# tolR (Tol-Pal system protein TolR) in Escherichia coli [P0ABV6]

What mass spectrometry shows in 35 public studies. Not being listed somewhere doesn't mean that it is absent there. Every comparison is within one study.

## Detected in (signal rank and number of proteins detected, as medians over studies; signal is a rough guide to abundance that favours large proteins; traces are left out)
• biofilm; #980 of 2400 (1 study)
• cultured cells (Escherichia coli with Escherichia virus T7); #1100 of 2700 (1 study)
• cultured cells; #1000 of 2000 (26 studies, middle half 900 to 1200)
• cultured cells (Escherichia coli with Piromyces finnis); #1100 of 1600 (1 study)
• cultured cells (Escherichia coli with Escherichia phage hildybeyeler); #1500 of 2400 (1 study)

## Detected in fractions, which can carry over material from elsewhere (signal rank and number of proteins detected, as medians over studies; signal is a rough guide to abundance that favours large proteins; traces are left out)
• cultured cells, insoluble fraction; #410 of 1900 (1 study)
• cultured cells, membrane vesicles, gradient fraction 4; #470 of 2000 (1 study)
• cultured cells, membrane vesicles, gradient fraction 6; #530 of 2000 (1 study)
• cultured cells, membrane vesicles, gradient fraction 3; #490 of 1600 (1 study)
• cultured cells, membrane vesicles, gradient fraction 5; #550 of 2000 (1 study)

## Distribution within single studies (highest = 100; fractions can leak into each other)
• fractions of cultured cells: membrane vesicles, gradient fraction 4 100, membrane vesicles, gradient fraction 3 78, membrane vesicles, gradient fraction 5 77, membrane vesicles, gradient fraction 6 73, down to membrane vesicles 39
• fractions of cultured cells: Tris/SDS-soluble fraction 100, Tris/Triton X-100-soluble fraction 67

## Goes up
• 90 min outgrowth vs stationary phase (0 min) [Escherichia coli K-12 cells growing in LB]: 7× (n=2)
• hfq deletion vs wild type [Escherichia coli K-12 MG1655 cells grown in Gutnick minimal medium and nitrogen-starved for 24 h]: 1.3× (n=3)

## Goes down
• early stationary phase vs exponential phase [Escherichia coli K-12 DH5α cells grown in M9LB medium]: 1.3× (n=3)
• 5x rnpA49 amplification vs rnpA49 parent, both at 30 C [Escherichia coli K-12 MG1655 cultures]: 1.4× (n=2)
• Resc4 expression vs natural metC expression [soluble fraction of E. coli delta metC cells grown in minimal medium to stationary phase]: 1.6× (n=3)

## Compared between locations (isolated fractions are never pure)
• Tris/Triton X-100-soluble fraction vs Tris-soluble fraction [Escherichia coli K-12 MG1655 cells grown in LB to early stationary phase]: quantified only in Triton-soluble (n=3)
• Tris/SDS-soluble fraction vs Tris-soluble fraction [Escherichia coli K-12 MG1655 cells grown in LB to early stationary phase]: quantified only in SDS-soluble (n=3)